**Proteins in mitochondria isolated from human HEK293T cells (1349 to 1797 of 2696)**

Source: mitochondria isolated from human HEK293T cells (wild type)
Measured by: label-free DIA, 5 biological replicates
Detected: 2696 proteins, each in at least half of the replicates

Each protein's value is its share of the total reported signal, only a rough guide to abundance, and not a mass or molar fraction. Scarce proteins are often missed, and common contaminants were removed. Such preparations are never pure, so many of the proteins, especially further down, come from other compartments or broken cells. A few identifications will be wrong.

1349. VRK1 — 0.014%
1350. RBBP4 — 0.014%
1351. GNL3L — 0.014%
1352. NAPG — 0.014%
1353. EIF2S1 — 0.014%
1354. PALS2 — 0.014%
1355. SUMF2 — 0.014%
1356. YIPF3 — 0.014%
1357. GNAI2 — 0.014%
1358. BAG2 — 0.014%
1359. PTRHD1 — 0.013%
1360. TRA2A — 0.013%
1361. PITPNB — 0.013%
1362. SLC25A52 — 0.013%
1363. SYVN1 — 0.013%, seen in 4 of 5
1364. HSD17B11 — 0.013%
1365. MRS2 — 0.013%
1366. CCT8 — 0.013%
1367. QTRT1 — 0.013%
1368. TUBB4B — 0.013%
1369. PIGK — 0.013%
1370. ERGIC1 — 0.013%
1371. WLS — 0.013%
1372. GSR — 0.013%
1373. AHNAK — 0.013%
1374. MARCKS — 0.013%
1375. ACP6 — 0.013%
1376. MIEF1 — 0.013%
1377. RUVBL2 — 0.013%
1378. APRT — 0.013%
1379. IER3IP1 — 0.013%
1380. GOLGB1 — 0.013%
1381. FNDC3A — 0.013%
1382. RPL10L — 0.013%
1383. LPCAT1 — 0.013%
1384. NHP2 — 0.013%
1385. PEX16 — 0.013%
1386. HNRNPF — 0.013%
1387. NUP205 — 0.013%
1388. TEFM — 0.013%
1389. PIGT — 0.013%
1390. MTO1 — 0.013%
1391. DNAJA1 — 0.013%
1392. XRN2 — 0.013%
1393. LRPAP1 — 0.013%
1394. NCSTN — 0.013%
1395. RPS15 — 0.013%
1396. JAGN1 — 0.013%
1397. SPG7 — 0.013%
1398. LARP4 — 0.013%
1399. ACIN1 — 0.013%
1400. DDT — 0.013%
1401. PRPF8 — 0.013%
1402. ANXA6 — 0.013%
1403. ARHGDIA — 0.013%
1404. MRM2 — 0.013%
1405. UMPS — 0.013%
1406. ATP6V0A1 — 0.013%
1407. LPGAT1 — 0.013%
1408. RRP1B — 0.013%
1409. UNC45A — 0.013%
1410. TRA2B — 0.013%
1411. ATP6V1E1 — 0.013%
1412. AGPAT5 — 0.013%
1413. ATP2B1 — 0.013%
1414. CMTM6 — 0.013%
1415. MTRF1L — 0.013%
1416. HSPB1 — 0.013%
1417. TMED4 — 0.013%
1418. CMSS1 — 0.013%
1419. CCDC127 — 0.013%
1420. EIF2S3 — 0.012%
1421. PABPN1 — 0.012%
1422. ATL2 — 0.012%
1423. CD47 — 0.012%
1424. GPX8 — 0.012%
1425. RPUSD4 — 0.012%
1426. ACP1 — 0.012%
1427. NAT10 — 0.012%
1428. NUP93 — 0.012%
1429. WDR43 — 0.012%
1430. NPEPPS — 0.012%
1431. REXO2 — 0.012%
1432. FDFT1 — 0.012%
1433. TOR1A — 0.012%
1434. MUL1 — 0.012%
1435. CAPZB — 0.012%
1436. SDCBP — 0.012%
1437. RPL3L — 0.012%, seen in 4 of 5
1438. B3GAT3 — 0.012%
1439. KHSRP — 0.012%
1440. NIFK — 0.012%
1441. PRC1 — 0.012%
1442. DERL2 — 0.012%
1443. TRMT5 — 0.012%
1444. FASTKD3 — 0.012%
1445. SNRPA — 0.012%
1446. LAMA1 — 0.012%
1447. TCTN3 — 0.012%, seen in 4 of 5
1448. ACTR2 — 0.012%
1449. CMPK1 — 0.012%
1450. MYO1C — 0.012%
1451. LARP1 — 0.012%
1452. UBE2G2 — 0.012%
1453. MMTAG2 — 0.012%
1454. HDAC2 — 0.012%
1455. GGCX — 0.012%
1456. RBM8A — 0.012%
1457. PDP2 — 0.012%
1458. FAM8A1 — 0.012%
1459. TRUB2 — 0.012%
1460. VPS13A — 0.012%
1461. CCDC90B — 0.012%
1462. MBOAT7 — 0.012%
1463. SKP1 — 0.012%
1464. SLC39A10 — 0.012%
1465. WDR6 — 0.012%
1466. TMED7 — 0.012%
1467. ADPGK — 0.012%
1468. SRP68 — 0.012%
1469. FKBP1A — 0.012%
1470. TMTC3 — 0.012%
1471. REEP5 — 0.012%, seen in 4 of 5
1472. SERBP1 — 0.012%
1473. SF3B1 — 0.012%
1474. MYO6 — 0.012%
1475. SYNGR2 — 0.012%, seen in 4 of 5
1476. CLIC1 — 0.012%
1477. FLII — 0.012%
1478. SGPL1 — 0.012%
1479. DSG2 — 0.012%
1480. PTRH1 — 0.012%
1481. PEX11B — 0.012%
1482. METAP1D — 0.012%
1483. TRIM4 — 0.012%
1484. LRP1 — 0.012%
1485. FXR1 — 0.012%
1486. SCAMP2 — 0.012%
1487. POGLUT3 — 0.012%
1488. DGUOK — 0.012%
1489. METTL8 — 0.012%
1490. NFXL1 — 0.012%
1491. MFSD10 — 0.012%
1492. SEC62 — 0.012%
1493. RSL1D1 — 0.012%
1494. METTL9 — 0.012%
1495. PSAT1 — 0.011%
1496. CBR3 — 0.011%, seen in 4 of 5
1497. CENPF — 0.011%
1498. PLOD2 — 0.011%
1499. FMR1 — 0.011%
1500. SF3B3 — 0.011%
1501. IGF2R — 0.011%
1502. KCT2 — 0.011%
1503. SMIM26 — 0.011%
1504. LACTB — 0.011%
1505. FPGS — 0.011%
1506. DESI2 — 0.011%
1507. EEF1B2 — 0.011%
1508. IDE — 0.011%
1509. MTERF1 — 0.011%
1510. SNRNP200 — 0.011%
1511. PSMC3 — 0.011%
1512. GLOD4 — 0.011%
1513. CEP290 — 0.011%
1514. FLNB — 0.011%
1515. MCFD2 — 0.011%
1516. CPSF6 — 0.011%
1517. THRAP3 — 0.011%
1518. TBC1D15 — 0.011%
1519. KDELR1 — 0.011%, seen in 4 of 5
1520. RAB24 — 0.011%
1521. PLPBP — 0.011%
1522. COPB2 — 0.011%
1523. OMA1 — 0.011%
1524. PTPRF — 0.011%
1525. CSTB — 0.011%
1526. UBP1 — 0.011%
1527. CELF1 — 0.011%
1528. PUSL1 — 0.011%
1529. CLPTM1 — 0.011%
1530. SDHAF3 — 0.011%
1531. PRPF19 — 0.011%
1532. PRKAR2B — 0.011%
1533. SLC25A26 — 0.011%
1534. NUDT9 — 0.011%
1535. SNAP29 — 0.011%
1536. ABCC4 — 0.011%
1537. QSOX2 — 0.011%
1538. STMN1 — 0.011%
1539. RABAC1 — 0.011%
1540. SLC25A44 — 0.011%
1541. SCARB1 — 0.011%
1542. TUBB6 — 0.011%
1543. GPAT4 — 0.011%
1544. LEMD2 — 0.011%
1545. TCP1 — 0.011%
1546. STRN — 0.011%
1547. NXF1 — 0.011%
1548. ATP1B1 — 0.011%
1549. AP2B1 — 0.011%
1550. CCT2 — 0.011%
1551. CBR4 — 0.011%
1552. EPB41L3 — 0.011%
1553. AGTRAP — 0.011%
1554. SLC25A25 — 0.011%
1555. TMUB1 — 0.011%
1556. TRIP11 — 0.011%
1557. QTRT2 — 0.011%
1558. RAB5B — 0.011%
1559. TSR1 — 0.011%
1560. SMIM8 — 0.011%
1561. ATP5IF1 — 0.011%
1562. VTI1B — 0.011%
1563. GPR89A — 0.011%
1564. UBA1 — 0.011%
1565. RAB23 — 0.011%
1566. CCDC134 — 0.011%
1567. CCT4 — 0.011%
1568. FLOT2 — 0.011%
1569. CORO1C — 0.011%
1570. FDPS — 0.011%
1571. TM9SF1 — 0.011%
1572. BCL2L1 — 0.011%
1573. STIP1 — 0.011%
1574. SLC33A1 — 0.011%
1575. ATIC — 0.011%
1576. ADAR — 0.011%
1577. NCBP2AS2 — 0.011%
1578. NECTIN2 — 0.011%
1579. SPNS1 — 0.011%
1580. PPP2CB — 0.011%
1581. RPA2 — 0.011%
1582. DGLUCY — 0.011%
1583. KPNA2 — 0.011%
1584. PPP1CC — 0.011%
1585. DRG1 — 0.01%
1586. CEP128 — 0.01%
1587. PON2 — 0.01%
1588. ARPC4 — 0.01%
1589. LAMB1 — 0.01%
1590. TOR3A — 0.01%
1591. LMNA — 0.01%
1592. THEM4 — 0.01%
1593. CHMP6 — 0.01%
1594. ATP6AP1 — 0.01%
1595. PARP2 — 0.01%
1596. PGD — 0.01%
1597. RDX — 0.01%
1598. RPA3 — 0.01%
1599. UBAC2 — 0.01%
1600. PTK7 — 0.01%
1601. ITGB1 — 0.01%
1602. NRAS — 0.01%
1603. OS9 — 0.01%
1604. NUDT8 — 0.01%
1605. PRPF3 — 0.01%, seen in 4 of 5
1606. SDF4 — 0.01%
1607. SMARCA5 — 0.01%
1608. PSIP1 — 0.01%
1609. RAB12 — 0.01%, seen in 4 of 5
1610. ZW10 — 0.01%
1611. STARD7 — 0.01%
1612. VAMP7 — 0.01%
1613. SCAMP1 — 0.01%
1614. FLOT1 — 0.01%
1615. NUP160 — 0.01%
1616. ST13 — 0.01%
1617. SQLE — 0.01%
1618. RAB6B — 0.01%
1619. RAB11FIP1 — 0.01%
1620. ABCB8 — 0.01%
1621. ELOVL1 — 0.01%
1622. SAFB — 0.01%
1623. SLC35B2 — 0.01%
1624. DHX15 — 0.01%
1625. TMF1 — 0.01%
1626. TUBB2A — 0.01%
1627. FIP1L1 — 0.01%
1628. RBM4 — 0.01%
1629. PKN2 — 0.01%
1630. ADCK1 — 0.01%
1631. ZNF207 — 0.01%, seen in 4 of 5
1632. IQGAP1 — 0.01%
1633. TUBA1B — 0.01%
1634. RAB9A — 0.01%
1635. BCL2L11 — 0.01%
1636. ACAD10 — 0.01%
1637. GABARAPL2 — 0.0099%
1638. RRS1 — 0.0099%
1639. B4GAT1 — 0.0099%
1640. QPCTL — 0.0099%
1641. COX6A1 — 0.0099%
1642. SELENOH — 0.0099%
1643. SAP30BP — 0.0099%
1644. ERGIC3 — 0.0099%
1645. CHID1 — 0.0099%
1646. CDH2 — 0.0099%
1647. DKC1 — 0.0098%
1648. SLC12A2 — 0.0098%
1649. HDDC2 — 0.0098%
1650. LIPT2 — 0.0097%
1651. CLPTM1L — 0.0097%
1652. PCM1 — 0.0097%
1653. UBE2L3 — 0.0097%
1654. RRP12 — 0.0097%
1655. PREPL — 0.0097%
1656. MTRF1 — 0.0097%
1657. UBQLN1 — 0.0097%
1658. MACROH2A2 — 0.0096%
1659. UBE2V2 — 0.0096%
1660. WFS1 — 0.0096%
1661. SLMAP — 0.0096%
1662. CA2 — 0.0096%
1663. HMGB1 — 0.0096%
1664. PLEC — 0.0096%
1665. MOCS1 — 0.0095%
1666. P4HA2 — 0.0095%
1667. CMAS — 0.0095%
1668. APLP2 — 0.0095%
1669. DOLPP1 — 0.0095%, seen in 4 of 5
1670. NUP155 — 0.0095%
1671. EIF4H — 0.0095%
1672. ANP32B — 0.0095%
1673. DIMT1 — 0.0095%
1674. HMGN1 — 0.0095%
1675. MSI2 — 0.0095%
1676. NUP133 — 0.0095%
1677. GPAM — 0.0094%
1678. CASK — 0.0094%
1679. MCEE — 0.0094%
1680. SNRPD2 — 0.0094%
1681. NUP35 — 0.0094%
1682. PPP1CB — 0.0094%
1683. DDX54 — 0.0094%
1684. CHERP — 0.0094%
1685. RBM14 — 0.0094%
1686. ELOC — 0.0094%, seen in 4 of 5
1687. CPD — 0.0094%
1688. DSP — 0.0094%
1689. PTGFRN — 0.0094%
1690. TOMM40L — 0.0093%
1691. ENDOG — 0.0093%
1692. DECR2 — 0.0093%
1693. PA2G4 — 0.0093%
1694. UCHL1 — 0.0093%, seen in 4 of 5
1695. MINPP1 — 0.0092%
1696. SLC25A29 — 0.0092%
1697. CLGN — 0.0092%
1698. JUP — 0.0092%
1699. PLA2G4A — 0.0092%
1700. NUMA1 — 0.0092%
1701. TRMT1 — 0.0092%
1702. COX7A2L — 0.0092%
1703. TMEM165 — 0.0092%
1704. TMED3 — 0.0092%
1705. LMAN2L — 0.0092%
1706. UFSP2 — 0.0091%
1707. MLYCD — 0.0091%
1708. TCF25 — 0.0091%
1709. HELLS — 0.0091%
1710. RTN1 — 0.0091%
1711. DNAJB12 — 0.0091%
1712. AHSA1 — 0.0091%
1713. RAP2A — 0.0091%
1714. HNRNPUL2 — 0.0091%
1715. RANBP2 — 0.0091%
1716. COPE — 0.0091%
1717. MTRES1 — 0.0091%
1718. TXNDC17 — 0.009%
1719. NBAS — 0.009%
1720. YIPF4 — 0.009%
1721. CTTN — 0.009%
1722. CHCHD5 — 0.009%
1723. C3orf33 — 0.009%
1724. RSAD1 — 0.009%
1725. ADD1 — 0.009%
1726. SLIT2 — 0.009%
1727. PSPC1 — 0.009%
1728. FN1 — 0.009%, seen in 4 of 5
1729. STX7 — 0.009%
1730. CAMLG — 0.0089%
1731. RBM25 — 0.0089%
1732. SHC1 — 0.0089%
1733. AP1G1 — 0.0089%
1734. UPF3B — 0.0088%
1735. MIGA1 — 0.0088%
1736. HK2 — 0.0088%
1737. USP30 — 0.0088%
1738. SRSF6 — 0.0088%
1739. CXADR — 0.0088%
1740. DDX1 — 0.0088%
1741. FAM210A — 0.0088%
1742. LAMTOR2 — 0.0088%
1743. NOP2 — 0.0088%
1744. BUD23 — 0.0087%
1745. NUP210 — 0.0087%
1746. AIMP1 — 0.0087%
1747. NGRN — 0.0087%
1748. GHDC — 0.0087%
1749. TOP3A — 0.0087%
1750. GLB1 — 0.0087%
1751. NUP98 — 0.0087%
1752. MPRIP — 0.0087%
1753. SNTB2 — 0.0087%
1754. CD276 — 0.0087%
1755. AFG1L — 0.0086%
1756. APP — 0.0086%
1757. RHBDD1 — 0.0086%
1758. WBP11 — 0.0086%
1759. CHCHD7 — 0.0086%
1760. SF3B2 — 0.0086%
1761. FASTKD1 — 0.0086%
1762. ABHD6 — 0.0086%
1763. SF3A2 — 0.0086%, seen in 4 of 5
1764. SPCS1 — 0.0086%
1765. KIDINS220 — 0.0086%
1766. BPNT1 — 0.0086%
1767. GLG1 — 0.0086%
1768. SLC25A36 — 0.0086%
1769. GDPD1 — 0.0086%
1770. SCRIB — 0.0085%
1771. CTNNB1 — 0.0085%
1772. ATP11C — 0.0085%, seen in 4 of 5
1773. SEC61A2 — 0.0085%
1774. DDX6 — 0.0085%
1775. YBX3 — 0.0085%
1776. WHR1 — 0.0085%
1777. M6PR — 0.0085%
1778. UBE2N — 0.0085%
1779. SUMO4 — 0.0085%
1780. NSUN5 — 0.0085%
1781. PDZD8 — 0.0085%
1782. AKAP12 — 0.0084%
1783. LYAR — 0.0084%
1784. TJP1 — 0.0084%
1785. PNPO — 0.0084%
1786. OVCA2 — 0.0084%
1787. MPZL1 — 0.0084%
1788. NCAM1 — 0.0083%
1789. ENDOD1 — 0.0083%
1790. NUP62 — 0.0083%
1791. MYH14 — 0.0083%
1792. ALDOC — 0.0083%
1793. NOC2L — 0.0083%
1794. RAD23B — 0.0083%
1795. TRIM28 — 0.0083%
1796. NDUFAF6 — 0.0083%
1797. CTNNBL1 — 0.0083%